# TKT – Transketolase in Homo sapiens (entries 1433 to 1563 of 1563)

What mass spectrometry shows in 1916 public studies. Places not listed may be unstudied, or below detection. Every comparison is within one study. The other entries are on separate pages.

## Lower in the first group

• day 60 vs day 5 of maturation, cTnC D65A mutant [human iPSC-derived cardiomyocytes]: 2.8-fold (n=3)
• day 3 of neuronal differentiation vs undifferentiated iPSCs [human KOLF2.1J iPSCs differentiated into neurons in culture]: 2-fold (n=5)
• day 7 of neuronal differentiation vs undifferentiated iPSCs [human KOLF2.1J iPSCs differentiated into neurons in culture]: 2.1-fold (n=5)
• day 10 of neuronal differentiation vs undifferentiated iPSCs [human KOLF2.1J iPSCs differentiated into neurons in culture]: 1.6-fold (n=5)
• day 14 of neuronal differentiation vs undifferentiated iPSCs [human KOLF2.1J iPSCs differentiated into neurons in culture]: 1.6-fold (n=5); this study has 2 more such comparisons
• day 3 vs day 0 of doxycycline-induced NGN3 differentiation [human NGN3-inducible iPSC-derived neurons (NGN3m line) differentiated in culture]: 1.5-fold (n=3)
• day 5 vs day 0 of doxycycline-induced NGN3 differentiation [human NGN3-inducible iPSC-derived neurons (NGN3m line) differentiated in culture]: 3.3-fold (n=3)
• day 5 vs day 3 of doxycycline-induced NGN3 differentiation [human NGN3-inducible iPSC-derived neurons (NGN3m line) differentiated in culture]: 2.2-fold (n=3)
• day 4 of differentiation vs day 0 iPSCs [human Ff-I01 iPSCs differentiated into hepatocyte-like cells in 2D culture]: 1.6-fold (n=2)
• day 7 of differentiation vs day 0 iPSCs [human Ff-I01 iPSCs differentiated into hepatocyte-like cells in 2D culture]: 3.1-fold (n=3)
• day 9 of differentiation vs day 0 iPSCs [human Ff-I01 iPSCs differentiated into hepatocyte-like cells in 2D culture]: 3.4-fold (n=3)
• day 11 of differentiation vs day 0 iPSCs [human Ff-I01 iPSCs differentiated into hepatocyte-like cells in 2D culture]: 4.1-fold (n=3); this study has 3 more such comparisons
• chronic BRAF-inhibitor resistant vs parental, both DMSO-treated [human K029A melanoma cells]: 1.3-fold (n=3)
• MYLIP knockdown vs non-targeting control [lysosomes isolated by Lyso-IP from human K562 CRISPRi cells (total lysosomal extract)]: 1.5-fold (n=3)
• ATP6V1E1 knockdown vs non-targeting control [lysosomes isolated by Lyso-IP from human K562 CRISPRi cells (total lysosomal extract)]: 1.7-fold (n=3)
• imatinib-resistant ImR vs parental K562, both drug-free [human K562 chronic myeloid leukemia cells and their imatinib-resistant derivative ImR]: 1.7-fold (n=4)
• differentiation day 3 (72 h) vs proliferating myoblasts (day -1) [immortalized human KM155C25 skeletal muscle satellite cells]: 1.4-fold (n=3)
• differentiation day 4 (96 h) vs proliferating myoblasts (day -1) [immortalized human KM155C25 skeletal muscle satellite cells]: 1.5-fold (n=3)
• squamous cell carcinoma vs adenocarcinoma [early-stage non-small cell lung cancer tumours]: 1.3-fold (n=32)
• large cell neuroendocrine carcinoma vs adenocarcinoma [early-stage non-small cell lung cancer tumours]: 1.4-fold (n=10)
• M1 macrophages vs monocytes [monocyte-derived myeloid cells from healthy human blood donors vs monocytes from healthy human blood donors]: 2.2-fold (n=3)
• M2 macrophages vs monocytes [monocyte-derived myeloid cells from healthy human blood donors vs monocytes from healthy human blood donors]: 2-fold (n=3)
• PMA (96 h) vs untreated [human MO3.13 oligodendroglial cell line]: 1.8-fold (n=3)
• neural progenitor cells vs pluripotent stem cells [neural progenitor cells differentiated from human induced pluripotent stem cells vs human induced pluripotent stem cells]: 1.9-fold (n=6)
• day 21 neural stem cells vs day 0 iPSCs [3D neural stem cell spheroids derived from human SBAD2 iPSCs by neural induction vs human SBAD2 induced pluripotent stem cells]: 2.4-fold (n=5)
• pancreatoblastoma vs normal [formalin-fixed paraffin-embedded pancreas tissue from people]: 2.2-fold (n=9)
• pancreatic ductal adenocarcinoma vs normal [formalin-fixed paraffin-embedded pancreas tissue from people]: 1.8-fold (n=9)
• day 8 vs day 0 of neuronal induction, 3D culture [human ReNcell neural stem cells differentiated into neurons]: 1.3-fold (n=2)
• day 18 vs day 0 of neuronal induction, 3D culture [human ReNcell neural stem cells differentiated into neurons]: 1.6-fold (n=2)
• enlarged cells vs contact-inhibited cells, both in palbociclib for 6 days [human RPE1 cells arrested in G1 with palbociclib]: 1.4-fold (n=3)
• retinoic acid in 10% FBS for 6 days vs undifferentiated [human SH-SY5Y neuroblastoma cells]: 1.9-fold (n=3)
• keloid scar vs adjacent normal skin [normal skin tissue adjacent to keloid scars from patients]: 2.3-fold (n=6)
• 4 days vs 0 min of differentiation [human pluripotent stem cells differentiating into cerebral organoids]: 1.3-fold (n=4)
• 8 days vs 0 min of differentiation [human pluripotent stem cells differentiating into cerebral organoids]: 1.4-fold (n=4)
• MZ1-resistant vs parental [human SUM159 breast cancer cells]: 2-fold (n=4)
• oxaliplatin vs untreated, both with scramble siRNA [human SW620 colorectal cancer cells]: 2.5-fold (n=3)
• oxaliplatin vs untreated, both with OGT knockdown [human SW620 colorectal cancer cells]: 1.6-fold (n=3)
• temozolomide for 21 days vs untreated [human U251 glioblastoma cells under continuous temozolomide treatment]: 1.5-fold (n=5)
• U266 EVs vs MM.1s EVs [extracellular vesicles from human U266 multiple myeloma cells vs extracellular vesicles from human MM.1s multiple myeloma cells]: 4.3-fold (n=3)

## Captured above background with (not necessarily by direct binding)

• FLAG-AK2 pull-down vs empty vector pull-down, both SDA crosslinked in cells [anti-FLAG pull-downs from human 293 cells transfected with FLAG-AK2 vs anti-FLAG pull-downs from human 293 cells transfected with empty vector]: 2.1-fold (n=3)
• HA-calnexin pull-down vs HA tag alone, mock-infected [anti-HA pull-downs from human A549 cells constitutively expressing HA-tagged proteins]: 2.6-fold (n=4)
• V5-MX2 pull-down vs V5-EGFP pull-down, both after IFNα [anti-V5 pull-downs from human A549 cells expressing doxycycline-induced V5-tagged proteins]: quantified only in MX2 IFN (n=3)
• PLIN1-APEX2 labeling vs negative control without H2O2, both with forskolin [neutravidin pull-downs of biotinylated proteins from human adipocytes differentiated in culture from adipose-derived progenitor cells]: 3.9-fold (n=3)
• CLN3-HA pull-down under starvation vs control pull-down [anti-HA immunoprecipitates from human ARPE19 cells with doxycycline-inducible CLN3-HA]: 2.3-fold (n=3)
• biotin-labelled surface pull-down vs no-biotin control [surface-biotinylated proteins from immortalized human astrocyte cell line]: quantified only in Astro biotin (n=3)
• TCL1A antibody pull-down vs IgG isotype control [immunoprecipitates from human chronic lymphocytic leukemia cells vs immunoprecipitates from human B-cell lysates]: 6.5-fold (n=3)
• 1 µM EdU vs no EdU [EdU-labelled chromatin pull-downs from human cultured cells]: 4.4-fold (n=3)
• 50 µM EdU vs no EdU [EdU-labelled chromatin pull-downs from human cultured cells]: 3.3-fold (n=3)
• BirA*-METTL16 (N-terminal) pull-down vs NLS-BirA* [streptavidin BioID pull-downs from human HEK293 T-REx Flp-In cells]: 2.5-fold (n=3)
• RBM42-APEX2 pull-down vs parental control without APEX2, untreated [streptavidin pull-downs of biotinylated nuclear proteins from human HCT116 cells]: 550-fold (n=3)
• RBM42-APEX2 pull-down vs parental control without APEX2, both etoposide-treated [streptavidin pull-downs of biotinylated nuclear proteins from human HCT116 cells]: 630-fold (n=3)
• ZC3H4-TurboID pull-down vs wild-type control pull-down [streptavidin pull-downs from human HCT116 cells]: 2.4-fold (n=5)
• RPN11-tag pull-down vs untagged wild-type control, both crosslinked [streptavidin pull-downs from human HCT116 cells]: 3.7-fold (n=2)
• PP1alpha pull-down vs GFP alone [Strep-Tactin pull-downs from human HEK293 Flp-In T-REx cells stably expressing Strep-HA tagged bait proteins]: 6.5-fold (n=3)
• ZBTB7A-GFP pull-down vs GFP alone [anti-GFP chromatin pull-downs from human HEK293T cells with doxycycline-induced GFP-tagged protein]: quantified only in ZBTB7A-GFP (n=2)
• GFP-TRIB2 pull-down vs GFP alone [anti-GFP pull-downs from human HEK293T cells transiently expressing GFP-fusion proteins]: 5-fold (n=3)
• AIFM1-HA pull-down vs mock [anti-HA pull-downs from human HEK293T AIFM1 knockout cells]: quantified only in AIFM1-HA (n=4)
• APEX2-lamin A fusion vs free APEX2 [streptavidin pull-downs of biotinylated proteins from live human HEK293T cells expressing APEX2 constructs]: 2.1-fold (n=4)
• WEL028 (1 µM, 48 h) probe pull-down vs DMSO vehicle, FES S700C knock-in [WEL028 probe streptavidin pull-downs from human HL-60 cells differentiated towards macrophages with PMA (16 nM, 48 h)]: 2.4-fold (n=3)
• SOX11 antibody pull-down vs IgG control [anti-SOX11 or IgG co-immunoprecipitations from formaldehyde-crosslinked human JeKo-1 mantle cell lymphoma cells]: 3-fold (n=3)
• Kv1.3-TurboID fusion pull-down vs non-TurboID control pull-down [streptavidin pull-downs of biotinylated proteins from human Jurkat T cells]: 2.6-fold (n=3)
• ERα-Flag BAR without doxycycline vs with doxycycline (ERα-Flag silenced) [anti-Flag BAR pull-downs from human MCF7-Tet-Off cells with inducible ERα-Flag]: 2.9-fold (n=3)
• ERα BAR vs no-primary-antibody control [BAR pull-downs from human MCF7 cells]: 2.4-fold (n=3)
• Tks5-BirA* pull-down vs BirA* alone pull-down [avidin pull-downs of biotinylated proteins from human MDA-MB-231 breast cancer cells stably expressing BirA* fusions, grown on gelatin with biotin]: 2.8-fold (n=2)
• DeltaPX-Tks5-BirA* pull-down vs BirA* alone pull-down [avidin pull-downs of biotinylated proteins from human MDA-MB-231 breast cancer cells stably expressing BirA* fusions, grown on gelatin with biotin]: 3-fold (n=2)
• ISG15 pull-down in wild-type vs UBE2L6 (UBC8) knockout cells [anti-ISG15 immunoprecipitates from human MDA-MB-231 breast cancer cells]: 28-fold (n=2)
• surface biotinylation pull-down vs non-biotinylated control [KMT2A-rearranged B-cell precursor acute lymphoblastic leukemia patient-derived xenograft cells isolated from spleens of NSG mice]: 7.5-fold (n=11)
• TRF2 ChIP vs IgG ChIP [anti-telomere-factor ChIP pull-downs of crosslinked chromatin from human U2OS cells]: 2.1-fold (n=4)
• TRF2 ChIP vs IgG ChIP [anti-TRF2 ChIP from crosslinked human U2OS cells vs anti-IgG ChIP from crosslinked human U2OS cells]: 2-fold (n=4)
• biotin-labelled surface pull-down vs no-biotin control [surface-biotinylated proteins from human U-87 MG glioblastoma cells]: quantified only in U87 biotin (n=3)
• surface-biotinylated capture vs control capture, normoxia [streptavidin pull-downs from human U87MG glioma cells]: 3.6-fold (n=3)
• surface-biotinylated capture vs control capture, hypoxia [streptavidin pull-downs from human U87MG glioma cells]: 20-fold (n=3)
• endocytosed biotinylated capture vs control capture, normoxia [streptavidin pull-downs from human U87MG glioma cells]: 2.7-fold (n=3)
• FRS2-APEX2 pull-down vs FRS2-mNeonGreen no-APEX control, in serum-free medium [streptavidin pull-downs of biotin-phenol-labeled proteins from human UW228 medulloblastoma cells expressing FRS2 fusions]: 3.4-fold (n=3)

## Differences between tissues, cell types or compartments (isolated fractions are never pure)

• embryonal carcinoma cells vs foreskin fibroblasts [Homo sapiens]: 1.9-fold higher (n=3)
• adipocyte-fraction EVs vs stromal vascular fraction EVs [Homo sapiens extracellular vesicles]: 1.7-fold lower (n=11)
• primary adipocytes vs stromal vascular fraction [Homo sapiens]: 2.8-fold higher (n=7)
• EV-rich SEC fraction vs bulk protein SEC fraction [Homo sapiens ascites]: 2.3-fold higher (n=12)
• density fraction 4 (endo-lysosomal-enriched EVs) vs fraction 1 (plasma membrane-enriched EVs) [extracellular vesicles isolated by density gradient from postmortem brain tissue of individuals with Alzheimer's disease]: 1.9-fold lower (n=8)
• density fraction 8 vs fraction 1 [extracellular vesicles isolated by density gradient from postmortem brain tissue of individuals with Alzheimer's disease]: 2.1-fold lower (n=5)
• milk fat globule membrane fraction vs intact milk fat globules [washed milk fat globules from human breast milk]: 2.2-fold lower (n=12)
• nucleus vs cytosol, resting cells [Homo sapiens CD4+ T cells]: 3.3-fold lower (n=3)
• membrane/organelle fraction vs cytosol, resting cells [Homo sapiens CD4+ T cells]: 2.1-fold lower (n=3)
• isolated cerebral vessels vs bulk cortical tissue [cortical brain tissue of healthy adult humans]: 10-fold lower (n=4)
• nucleus vs cytoplasm in mock-infected cells [Homo sapiens cultured cells]: 6-fold lower (n=4)
• dermal interstitial fluid vs blood plasma [Homo sapiens]: 3.8-fold higher (n=5)
• exomeres vs extracellular vesicle pellet, 2D culture [conditioned medium of human DiFi colorectal cancer cells]: 6-fold higher (n=3)
• supermeres vs extracellular vesicle pellet, 2D culture [conditioned medium of human DiFi colorectal cancer cells]: 6.5-fold higher (n=3)
• exomeres vs extracellular vesicle pellet, 3D culture [conditioned medium of human DiFi colorectal cancer cells]: 4.1-fold higher (n=3)
• supermeres vs extracellular vesicle pellet, 3D culture [conditioned medium of human DiFi colorectal cancer cells]: 3.2-fold higher (n=3)
• embryonic stem cells vs foreskin fibroblasts [Homo sapiens]: 1.9-fold higher (n=3)
• fibroblasts vs embryonic stem cells [Homo sapiens]: 3.3-fold lower (n=3)
• fibroblastic focus vs adjacent alveoli [Homo sapiens]: 1.7-fold lower (n=6)
• fibroblasts vs iPSCs [Homo sapiens]: 1.9-fold lower (n=3)
• foreskin fibroblasts vs H9 embryonic stem cells [Homo sapiens]: 1.3-fold lower (n=3)
• foreskin fibroblasts vs HS980 embryonic stem cells [Homo sapiens]: 1.5-fold lower (n=3)
• nuclear vs cytoplasmic fraction, mock-infected [Homo sapiens foreskin fibroblasts]: 19-fold lower (n=3)
• nuclear fraction vs cytoplasmic fraction [Homo sapiens HEK293F cells]: 2.4-fold lower (n=4)
• Huh-7 Lunet hepatoma cells vs HEK293 cells [Homo sapiens]: 1.7-fold lower (n=4)
• hiPS cells vs HEK293 cells, both carrying inducible KRAB-dCas9 [Homo sapiens]: 3-fold higher (n=3)
• 100,000 g pellet vs 10,000 g pellet [extracellular vesicles from conditioned medium of human Jurkat cells]: 1.7-fold lower (n=3)
• CD44-negative GLAST-negative oligodendrocyte-like cells vs CD44-positive GLAST-positive astrocyte-like cells [sorted cells of the IDH1-mutant astrocytoma-derived line LGG275 after growth factor withdrawal]: 1.6-fold lower (n=3)
• liver sinusoidal endothelial cells vs hepatocytes [Homo sapiens]: 2.4-fold higher (n=3)
• MCF-7 vs HEK293 cells [Homo sapiens]: 2-fold higher (n=3)
• MoVes vs small EVs [extracellular vesicles from human MDA-MB-231 breast cancer cells]: 1.7-fold higher (n=3)
• monocytes vs CD8+ T cells [Homo sapiens]: 4.3-fold higher (n=4)
• extracellular vesicle fraction vs soluble factor fraction [serum-free conditioned medium of human MRC5 lung fibroblasts]: 4.8-fold lower (n=5)
• nucleus vs whole cell input [human neural stem cells]: 2.4-fold lower (n=4)
• nucleus vs cytosol [human neural stem cells]: 2.6-fold lower (n=4)
• hSYN1::dTomato+ neurons vs SOX2::EGFP+ progenitors at day 40 [Homo sapiens]: 1.4-fold higher (n=3)
• PC3 vs 22RV1 cells, both vehicle controls in full medium [Homo sapiens]: 2.6-fold higher (n=2)
• large EVs vs small EVs, both from non-demented controls [Homo sapiens prefrontal cortex]: 2.7-fold higher (n=3, technical repeats)
• RKO cells vs iPSCs [Homo sapiens]: 2.5-fold lower (n=3)
• tumor cell compartment vs stroma compartment, primary tumor [Homo sapiens]: 2.1-fold higher (n=12)
• small extracellular vesicles vs cell lysate [human SW480 colorectal cancer cells]: 1.6-fold lower (n=3)
• small extracellular vesicles vs cell lysate [human SW620 colorectal cancer cells]: 3.9-fold lower (n=3)
• large extracellular vesicles vs cell lysate [human SW620 colorectal cancer cells]: 2-fold lower (n=3)
• small membrane-bound remnants vs cell lysate [human SW620 colorectal cancer cells]: 1.5-fold lower (n=3)
• fibroblast-like synoviocytes vs mesenchymal stromal cells [Homo sapiens]: 1.9-fold higher (n=5)
• extracellular vesicles vs whole cell lysate [Homo sapiens trophectoderm stem cells]: 1.9-fold lower (n=6)
• whole adipose tissue vs stromal vascular fraction [Homo sapiens]: 2.2-fold higher (n=7)
• white matter vs cortex in control brain [laser-microdissected formalin-fixed post-mortem human brain tissue]: 1.8-fold higher (n=3)

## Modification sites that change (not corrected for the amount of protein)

• K102 ubiquitination (GlyGly-Lys) (P29401): SARS-CoV-2 infection (24 h) vs mock [human A549-ACE2 cells]: 1.6-fold higher (n=4)
• K319 ubiquitination (GlyGly-Lys) (P29401): SARS-CoV-2 infection (24 h) vs mock [human A549-ACE2 cells]: 2.1-fold higher (n=4)
• K538 acetylation (P29401): HDAC3 knockout with catalytically inactive HDAC3 vs wild type [human HAP1 cells]: 1.5-fold lower (n=3)
• S104 phosphorylation (P29401): HBSS starvation (1 h) vs fed DMEM [human A549 cells]: 2.2-fold higher (n=6)
• S104 phosphorylation (P29401): 10% serum (10 min) vs untreated [human DLD-1 cells]: 2-fold higher (n=4)
• S295 phosphorylation (P29401): 2 µM rosiglitazone vs solvent control [differentiated human SGBS adipocytes at day 12]: quantified only in rosiglitazone (n=4)
• S295 phosphorylation (P29401): 10 µM ALGERNON (72 h) vs untreated [human U251 glioblastoma cells]: 2.8-fold lower (n=4)
• Y275 phosphorylation (P29401): Src expression vs mock [human SW620 colon cancer cells transduced with retroviral vectors]: 8.2-fold higher (n=2)
• Y275 phosphorylation (P29401): 10 µM ALGERNON (72 h) vs untreated [human U251 glioblastoma cells]: 2.2-fold lower (n=4)